# Phosphoserine aminotransferase (serC), Escherichia coli

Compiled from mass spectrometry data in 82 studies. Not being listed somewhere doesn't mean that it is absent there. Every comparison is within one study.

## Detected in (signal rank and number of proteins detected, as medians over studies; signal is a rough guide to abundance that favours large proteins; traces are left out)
• cultured cells (Escherichia coli with Piromyces finnis) | no. 210 of 1600 (1 study)
• cultured cells (Escherichia coli with Escherichia virus T7) | no. 370 of 2700 (1 study)
• cultured cells | no. 280 of 1600 (72 studies, middle half 120 to 410)
• biofilm | no. 350 of 2100 (2 studies, 330 to 380)
• cultured cells (Escherichia coli with Eggerthella lenta) | no. 410 of 1300 (1 study)
• cultured cells (Escherichia coli with Escherichia phage hildybeyeler) | no. 570 of 2400 (1 study)
• adhered cells | no. 450 of 1000 (1 study)
• SNU-C5 cells (Homo sapiens with Escherichia coli) | no. 3100 of 9100 (1 study)

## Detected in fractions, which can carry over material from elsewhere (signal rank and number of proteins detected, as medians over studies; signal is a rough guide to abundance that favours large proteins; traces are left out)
• culture medium (Escherichia phage lambda with Escherichia coli) | no. 75 of 1500 (1 study)
• cultured cells, soluble fraction | no. 94 of 2100 (1 study)
• cultured cells, insoluble fraction | no. 170 of 2100 (1 study)
• cultured cells, protein aggregates | no. 250 of 2400 (1 study)
• cultured cells, OOPS interphase | no. 200 of 1100 (1 study)

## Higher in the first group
• hfq deletion vs wild type, in Escherichia coli K-12 MG1655 cells grown in Gutnick minimal medium and nitrogen-starved for 24 h: 1.6x (n=3)
• EPEC-0 infection (2 h) vs uninfected, in human SNU-C5 colorectal cancer cells: 6.6x (n=2)
• EPEC-1 infection (2 h) vs uninfected, in human SNU-C5 colorectal cancer cells: 30x (n=2)
• EPEC-2 infection (2 h) vs uninfected, in human SNU-C5 colorectal cancer cells: 25x (n=2)
• EPEC-1 TirAA infection (2 h) vs uninfected, in human SNU-C5 colorectal cancer cells: 38x (n=2)

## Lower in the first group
• human serum vs RPMI medium, 2 h, in Escherichia coli clinical strain MS14384 cells: 1.7x (n=6)
• exponential phase vs lag phase, in OOPS interphase (protein-RNA adducts) from UV-cross-linked Escherichia coli K-12 DH5α cells grown in M9LB medium: 1.4x (n=3)
• sdsR deletion vs wild type, in Escherichia coli K-12 MG1655 cells grown in Gutnick minimal medium and nitrogen-starved for 24 h: 1.6x (n=3)
• nitroxoline-resistant mutant M10 vs wild type, in Escherichia coli ATCC 25922 grown to early stationary phase in Mueller-Hinton broth: 1.9x (n=4)
• evolved K4Me2 vs K4e parental strain, in engineered formatotrophic Escherichia coli K4 strains: 1.6x (n=3)
• glucose plus casamino acids vs glucose only, wild type, in Escherichia coli BW25113 cells grown in M9 minimal medium: 2.8x (n=3)
• glucose plus casamino acids vs glucose only, argR deletion, in Escherichia coli BW25113 cells grown in M9 minimal medium: 2.4x (n=3)
• glucose plus casamino acids vs glucose only, strain LY177, in Escherichia coli cells grown in M9 minimal medium: 3.2x (n=3)
• evolved clones after 18 rounds of adaptive evolution vs starting unevolved strain, in engineered fermentation-deficient Escherichia coli CM15 strain expressing the rBOX fatty-alcohol pathway, grown on glucose in M9 medium: 2x (n=3)

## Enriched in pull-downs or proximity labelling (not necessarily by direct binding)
• Ap3A photoaffinity probe with UV vs beads only, in streptavidin pull-downs from wild-type Escherichia coli cell lysate: quantified only in Ap3A probe (n=3)
• Ap3A photoaffinity probe vs control compound con-1, in streptavidin pull-downs from wild-type Escherichia coli cell lysate: quantified only in Ap3A probe (n=3)
• Ap3A photoaffinity probe vs probe with excess unlabeled Ap3A competitor, in streptavidin pull-downs from wild-type Escherichia coli cell lysate: 17x (n=3)
• PL4 probe enrichment vs DMSO, in probe-labelled proteins enriched from live Escherichia coli K12 ΔpdxJ cells: 2.8x (n=3)
• PL11 probe enrichment vs DMSO, in probe-labelled proteins enriched from live Escherichia coli K12 ΔpdxJ cells: 2.8x (n=3)

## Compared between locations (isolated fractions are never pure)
• outer membrane vesicles vs parent whole bacteria, in Escherichia coli cultured cells: 4.4x lower (n=3)